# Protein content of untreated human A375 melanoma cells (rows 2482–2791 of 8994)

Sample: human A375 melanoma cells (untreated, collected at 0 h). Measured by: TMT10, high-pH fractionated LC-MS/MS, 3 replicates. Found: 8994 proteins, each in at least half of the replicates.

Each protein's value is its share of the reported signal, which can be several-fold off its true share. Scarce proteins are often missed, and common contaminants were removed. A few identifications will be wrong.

gene,description,share (ppm)
SLAIN2,SLAIN motif-containing protein 2,81
ATF7IP,Activating transcription factor 7-interacting protein 1,80
RAD18,E3 ubiquitin-protein ligase RAD18,80
TLE3,Transducin-like enhancer protein 3,80
GTSF1,Gametocyte-specific factor 1,80
PUS1,Pseudouridylate synthase 1 homolog,80
SLC4A7,Sodium bicarbonate cotransporter 3,80
SETD2,Histone-lysine N-methyltransferase SETD2,80
HSD17B11,Estradiol 17-beta-dehydrogenase 11,80
MYL6B,Myosin light chain 6B,80
RPA2,Replication protein A 32 kDa subunit,80
ENOPH1,Enolase-phosphatase E1,80
CDK7,Cyclin-dependent kinase 7,80
SCAF8,SR-related and CTD-associated factor 8,80
CHML,Rab proteins geranylgeranyltransferase component A 2,80
CDH2,Cadherin-2,80
SEC14L2,SEC14-like protein 2,80
GCLC,Glutamate--cysteine ligase catalytic subunit,80
ATM,Serine-protein kinase ATM,80
ACSL1,Long-chain-fatty-acid--CoA ligase 1,80
HNRNPH2,Heterogeneous nuclear ribonucleoprotein H2,80
ATL2,Atlastin-2,79
TRAPPC4,Trafficking protein particle complex subunit 4,79
POLR3C,DNA-directed RNA polymerase III subunit RPC3,79
COX5A,"Cytochrome c oxidase subunit 5A, mitochondrial",79
SLMAP,Sarcolemmal membrane-associated protein,79
PATL1,Protein PAT1 homolog 1,79
MAP2K2,Dual specificity mitogen-activated protein kinase kinase 2,79
PIGT,GPI-anchor transamidase component PIGT,79
YTHDC1,YTH domain-containing protein 1,79
SMARCA2,SWI/SNF-related matrix-associated actin-dependent regulator of chromatin subfamily A member 2,79
GTF2B,Transcription initiation factor IIB,79
MYCBP2,E3 ubiquitin-protein ligase MYCBP2,79
BCAR3,Breast cancer anti-estrogen resistance protein 3,79
ARHGAP35,Rho GTPase-activating protein 35,79
FDXR,"NADPH:adrenodoxin oxidoreductase, mitochondrial",78
TBC1D9B,TBC1 domain family member 9B,78
CERT1,Ceramide transfer protein,78
METTL3,N(6)-adenosine-methyltransferase catalytic subunit METTL3,78
UTP11,Probable U3 small nucleolar RNA-associated protein 11,78
YY1,Transcriptional repressor protein YY1,78
GTF2E2,Transcription initiation factor IIE subunit beta,78
ZNF462,Zinc finger protein 462,78
OSBPL11,Oxysterol-binding protein-related protein 11,78
PDCD10,Programmed cell death protein 10,78
VPS16,Vacuolar protein sorting-associated protein 16 homolog,78
DYNC1I2,Cytoplasmic dynein 1 intermediate chain 2,78
UBE2V2,Ubiquitin-conjugating enzyme E2 variant 2,78
ZMYM4,Zinc finger MYM-type protein 4,78
SRC,Proto-oncogene tyrosine-protein kinase Src,78
ATP2C1,Calcium-transporting ATPase type 2C member 1,78
IFIT5,Interferon-induced protein with tetratricopeptide repeats 5,78
PRKAG1,5'-AMP-activated protein kinase subunit gamma-1,78
RAP1GDS1,Rap1 GTPase-GDP dissociation stimulator 1,78
TOPBP1,DNA topoisomerase 2-binding protein 1,78
COIL,Coilin,78
PRPF38B,Pre-mRNA-splicing factor 38B,78
EIF2D,Eukaryotic translation initiation factor 2D,78
CDC34,Ubiquitin-conjugating enzyme E2 R1,77
EXOC8,Exocyst complex component 8,77
ATAD3A,ATPase family AAA domain-containing protein 3A,77
TATDN1,Deoxyribonuclease TATDN1,77
AP3S1,AP-3 complex subunit sigma-1,77
ANKLE2,Ankyrin repeat and LEM domain-containing protein 2,77
QRICH1,Transcriptional regulator QRICH1,77
FNBP4,Formin-binding protein 4,77
EXOC3,Exocyst complex component 3,77
VPS45,Vacuolar protein sorting-associated protein 45,77
DEPDC7,DEP domain-containing protein 7,77
NT5E,5'-nucleotidase,77
UPF2,Regulator of nonsense transcripts 2,77
WIZ,Protein Wiz,77
DENR,Density-regulated protein,77
DBR1,Lariat debranching enzyme,77
FKBP8,Peptidyl-prolyl cis-trans isomerase FKBP8,77
KCTD15,BTB/POZ domain-containing protein KCTD15,77
VWA8,von Willebrand factor A domain-containing protein 8,77
RAF1,RAF proto-oncogene serine/threonine-protein kinase,77
SMPD4,Sphingomyelin phosphodiesterase 4,77
TTC4,Tetratricopeptide repeat protein 4,77
UBXN7,UBX domain-containing protein 7,77
RNF214,RING finger protein 214,77
POGLUT2,Protein O-glucosyltransferase 2,77
MAP3K7,Mitogen-activated protein kinase kinase kinase 7,77
DCTN3,Dynactin subunit 3,76
CHMP5,Charged multivesicular body protein 5,76
BMI1,Polycomb complex protein BMI-1,76
VPS4A,Vacuolar protein sorting-associated protein 4A,76
ITGA2,Integrin alpha-2,76
CNOT2,CCR4-NOT transcription complex subunit 2,76
PCF11,Pre-mRNA cleavage complex 2 protein Pcf11,76
CDK5RAP3,CDK5 regulatory subunit-associated protein 3,76
ISG20L2,Interferon-stimulated 20 kDa exonuclease-like 2,76
ADD3,Gamma-adducin,76
MTX1,Metaxin-1,76
USP47,Ubiquitin carboxyl-terminal hydrolase 47,76
KNSTRN,Small kinetochore-associated protein,76
CHP1,Calcineurin B homologous protein 1,76
SOAT1,Sterol O-acyltransferase 1,75
ATAD1,Outer mitochondrial transmembrane helix translocase,75
SINHCAF,SIN3-HDAC complex-associated factor,75
KCTD3,BTB/POZ domain-containing protein KCTD3,75
SYNRG,Synergin gamma,75
SHCBP1,SHC SH2 domain-binding protein 1,75
MRPL2,Large ribosomal subunit protein uL2m,75
AASS,"Alpha-aminoadipic semialdehyde synthase, mitochondrial",75
WDR18,WD repeat-containing protein 18,75
SYPL1,Synaptophysin-like protein 1,75
SMAD2,Mothers against decapentaplegic homolog 2,75
UBE2D3/UBE2D2,Ubiquitin-conjugating enzyme E2 D3,75
DDAH1,"N(G),N(G)-dimethylarginine dimethylaminohydrolase 1",75
COX6B1,Cytochrome c oxidase subunit 6B1,75
KIN,DNA/RNA-binding protein KIN17,75
FAM91A1,Protein FAM91A1,75
MOCOS,Molybdenum cofactor sulfurase,75
BABAM2,BRISC and BRCA1-A complex member 2,75
PCK2,"Phosphoenolpyruvate carboxykinase [GTP], mitochondrial",75
MRPS31,Small ribosomal subunit protein mS31,75
DAZAP1,DAZ-associated protein 1,75
PTMS,Parathymosin,75
KIFBP,KIF-binding protein,75
B4DLN1,Mitochondrial dicarboxylate carrier,75
CBX8,Chromobox protein homolog 8,75
HACL1,2-hydroxyacyl-CoA lyase 1,75
CHAF1B,Chromatin assembly factor 1 subunit B,75
GOLGA1,Golgin subfamily A member 1,75
CCZ1/CCZ1B,Vacuolar fusion protein CCZ1 homolog,74
NPM3,Nucleoplasmin-3,74
STX5,Syntaxin-5,74
MRPS34,Small ribosomal subunit protein mS34,74
NUDT4,Diphosphoinositol polyphosphate phosphohydrolase 2,74
GTF3C3,General transcription factor 3C polypeptide 3,74
RASA1,Ras GTPase-activating protein 1,74
NDRG3,Protein NDRG3,74
CD63,CD63 antigen,74
PPP1R9B,Neurabin-2,74
OTULIN,Ubiquitin thioesterase otulin,74
ATXN2,Ataxin-2,74
ZNF8,Zinc finger protein 8,74
PHC2,Polyhomeotic-like protein 2,74
TIMELESS,Protein timeless homolog,74
DAG1,Dystroglycan 1,74
MRPL4,Large ribosomal subunit protein uL4m,74
OSBPL10,Oxysterol-binding protein-related protein 10,74
SLC39A11,Zinc transporter ZIP11,74
KNOP1,Lysine-rich nucleolar protein 1,74
USP36,Ubiquitin carboxyl-terminal hydrolase 36,74
KIAA1143,Uncharacterized protein KIAA1143,74
RCOR1,REST corepressor 1,74
UQCRQ,Cytochrome b-c1 complex subunit 8,74
TMED4,Transmembrane emp24 domain-containing protein 4,74
ELP3,Elongator complex protein 3,74
SOD2,"Superoxide dismutase [Mn], mitochondrial",74
EIF2B2,Translation initiation factor eIF2B subunit beta,74
DYNLL2,"Dynein light chain 2, cytoplasmic",73
RPTOR,Regulatory-associated protein of mTOR,73
PPHLN1,Periphilin-1,73
KIDINS220,Kinase D-interacting substrate of 220 kDa,73
HNRNPLL,Heterogeneous nuclear ribonucleoprotein L-like,73
TM9SF2,Transmembrane 9 superfamily member 2,73
MRPL15,Large ribosomal subunit protein uL15m,73
NUP210,Nuclear pore membrane glycoprotein 210,73
UBA5,Ubiquitin-like modifier-activating enzyme 5,73
CASK,Peripheral plasma membrane protein CASK,73
ATG16L1,Autophagy-related protein 16-1,73
EARS2,"Nondiscriminating glutamyl-tRNA synthetase EARS2, mitochondrial",73
LZIC,Protein LZIC,73
STAMBP,STAM-binding protein,73
MRPL37,Large ribosomal subunit protein mL37,73
VAC14,Protein VAC14 homolog,73
DNAJB11,DnaJ homolog subfamily B member 11,73
POLR2H,"DNA-directed RNA polymerases I, II, and III subunit RPABC3",73
LARS2,"Leucine--tRNA ligase, mitochondrial",73
SUGP1,SURP and G-patch domain-containing protein 1,73
MAN2A1,Alpha-mannosidase 2,73
MORC3,MORC family CW-type zinc finger protein 3,73
BAX,Apoptosis regulator BAX,73
ABCC4,ATP-binding cassette sub-family C member 4,73
AAAS,Aladin,73
AAR2,Protein AAR2 homolog,73
CTSA,Lysosomal protective protein,73
CD47,Leukocyte surface antigen CD47,73
PPCS,Phosphopantothenate--cysteine ligase,73
FKBP1A,Peptidyl-prolyl cis-trans isomerase FKBP1A,73
NDUFA2,NADH dehydrogenase [ubiquinone] 1 alpha subcomplex subunit 2,73
STX12,Syntaxin-12,72
ELOC,Elongin-C,72
NBEAL2,Neurobeachin-like protein 2,72
BCAT1,"Branched-chain-amino-acid aminotransferase, cytosolic",72
ABHD10,"Palmitoyl-protein thioesterase ABHD10, mitochondrial",72
AP3M1,AP-3 complex subunit mu-1,72
GALNT7,N-acetylgalactosaminyltransferase 7,72
UBXN4,UBX domain-containing protein 4,72
PTPRF,Receptor-type tyrosine-protein phosphatase F,72
CBS,Cystathionine beta-synthase,72
LIMCH1,LIM and calponin homology domains-containing protein 1,72
KIF21A,Kinesin-like protein KIF21A,72
TMX1,Thioredoxin-related transmembrane protein 1,72
ATP6V1H,V-type proton ATPase subunit H,72
DDB2,DNA damage-binding protein 2,72
RPS29,Small ribosomal subunit protein uS14,72
SEC11A,Signal peptidase complex catalytic subunit SEC11A,72
CHEK1,Serine/threonine-protein kinase Chk1,72
RMND1,Required for meiotic nuclear division protein 1 homolog,72
PAFAH1B2,Platelet-activating factor acetylhydrolase IB subunit alpha2,72
SARS2,"Serine--tRNA ligase, mitochondrial",72
EXOSC1,Exosome complex component CSL4,72
ZNF318,Zinc finger protein 318,72
PIGS,GPI-anchor transamidase component PIGS,72
PLXNB2,Plexin-B2,71
CTSL,Procathepsin L,71
DNPEP,Aspartyl aminopeptidase,71
TRAPPC8,Trafficking protein particle complex subunit 8,71
SEC24B,Protein transport protein Sec24B,71
RRP7A,Ribosomal RNA-processing protein 7 homolog A,71
MRM3,"rRNA methyltransferase 3, mitochondrial",71
SUMO2,Small ubiquitin-related modifier 2,71
SFRP1,Secreted frizzled-related protein 1,71
TRA2A,Transformer-2 protein homolog alpha,71
FASTKD2,"FAST kinase domain-containing protein 2, mitochondrial",71
SLC25A22,Mitochondrial glutamate carrier 1,71
DERA,Deoxyribose-phosphate aldolase,71
MGME1,Mitochondrial genome maintenance exonuclease 1,71
MED24,Mediator of RNA polymerase II transcription subunit 24,71
APPL1,DCC-interacting protein 13-alpha,71
PPIC,Peptidyl-prolyl cis-trans isomerase C,71
JUP,Junction plakoglobin,70
NIPSNAP2,Protein NipSnap homolog 2,70
TP53BP2,Apoptosis-stimulating of p53 protein 2,70
NUP35,Nucleoporin NUP35,70
EMC8,ER membrane protein complex subunit 8,70
CRKL,Crk-like protein,70
REPS1,RalBP1-associated Eps domain-containing protein 1,70
FNDC3A,Fibronectin type-III domain-containing protein 3A,70
TRIM24,Transcription intermediary factor 1-alpha,70
CCDC50,Coiled-coil domain-containing protein 50,70
NDUFAF2,NADH dehydrogenase [ubiquinone] 1 alpha subcomplex assembly factor 2,70
RELCH,RAB11-binding protein RELCH,70
EZH2,Histone-lysine N-methyltransferase EZH2,70
MRPL18,Large ribosomal subunit protein uL18m,70
CHMP2A,Charged multivesicular body protein 2a,70
UPP1,Uridine phosphorylase 1,70
CETN3,Centrin-3,70
PLOD2,"Procollagen-lysine,2-oxoglutarate 5-dioxygenase 2",70
SQSTM1,Sequestosome-1,70
MIDEAS,Mitotic deacetylase-associated SANT domain protein,70
POLR3D,DNA-directed RNA polymerase III subunit RPC4,70
UBL5,Ubiquitin-like protein 5,70
DBI,Acyl-CoA-binding protein,70
CLSPN,Claspin,70
SH3GLB2,Endophilin-B2,70
IDI1,Isopentenyl-diphosphate Delta-isomerase 1,70
SMG8,Nonsense-mediated mRNA decay factor SMG8,70
TFCP2,Alpha-globin transcription factor CP2,70
EXOSC2,Exosome complex component RRP4,70
BABAM1,BRISC and BRCA1-A complex member 1,70
ZFYVE16,Zinc finger FYVE domain-containing protein 16,69
ARHGAP17,Rho GTPase-activating protein 17,69
YAP1,Transcriptional coactivator YAP1,69
PAFAH1B3,Platelet-activating factor acetylhydrolase IB subunit alpha1,69
BLM,RecQ-like DNA helicase BLM,69
LZTFL1,Leucine zipper transcription factor-like protein 1,69
MET,Hepatocyte growth factor receptor,69
WDR74,WD repeat-containing protein 74,69
WWTR1,WW domain-containing transcription regulator protein 1,69
LCMT1,Leucine carboxyl methyltransferase 1,69
SUCLG1,"Succinate--CoA ligase [ADP/GDP-forming] subunit alpha, mitochondrial",69
PRPS1,Ribose-phosphate pyrophosphokinase 1,69
TBC1D5,TBC1 domain family member 5,69
CEP250,Centrosome-associated protein CEP250,69
DCK,Deoxycytidine kinase,69
IRS2,Insulin receptor substrate 2,69
TIMM13,Mitochondrial import inner membrane translocase subunit Tim13,69
NSRP1,Nuclear speckle splicing regulatory protein 1,69
NEK7,Serine/threonine-protein kinase Nek7,69
SHROOM2,Protein Shroom2,69
ETFDH,"Electron transfer flavoprotein-ubiquinone oxidoreductase, mitochondrial",69
TOX4,TOX high mobility group box family member 4,69
NDUFAF4,NADH dehydrogenase [ubiquinone] 1 alpha subcomplex assembly factor 4,69
DDX39A,ATP-dependent RNA helicase DDX39A,69
SLC38A1,Sodium-coupled neutral amino acid symporter 1,69
USP28,Ubiquitin carboxyl-terminal hydrolase 28,69
SFSWAP,"Splicing factor, suppressor of white-apricot homolog",69
SFXN3,Sideroflexin-3,68
SERPINB9,Serpin B9,68
LLGL1,Lethal(2) giant larvae protein homolog 1,68
FLOT1,Flotillin-1,68
EXOC6,Exocyst complex component 6,68
TTF1,Transcription termination factor 1,68
DNAJC5,DnaJ homolog subfamily C member 5,68
AKT1,RAC-alpha serine/threonine-protein kinase,68
PELO,Protein pelota homolog,68
FBXL18,F-box/LRR-repeat protein 18,68
DCTD,Deoxycytidylate deaminase,68
TOMM5,Mitochondrial import receptor subunit TOM5 homolog,68
INTS4,Integrator complex subunit 4,68
KMT2D,Histone-lysine N-methyltransferase 2D,68
GABARAPL2,Gamma-aminobutyric acid receptor-associated protein-like 2,68
KANK1,KN motif and ankyrin repeat domain-containing protein 1,68
CDK9,Cyclin-dependent kinase 9,68
PPP4R2,Serine/threonine-protein phosphatase 4 regulatory subunit 2,68
ORC3,Origin recognition complex subunit 3,68
STAM2,Signal transducing adapter molecule 2,68
CNOT10,CCR4-NOT transcription complex subunit 10,68
VPS11,Vacuolar protein sorting-associated protein 11 homolog,68
FASTKD5,"FAST kinase domain-containing protein 5, mitochondrial",68
INTS9,Integrator complex subunit 9,68
DCAF7,DDB1- and CUL4-associated factor 7,68
MFN2,Mitofusin-2,68
HPDL,4-hydroxyphenylpyruvate dioxygenase-like protein,68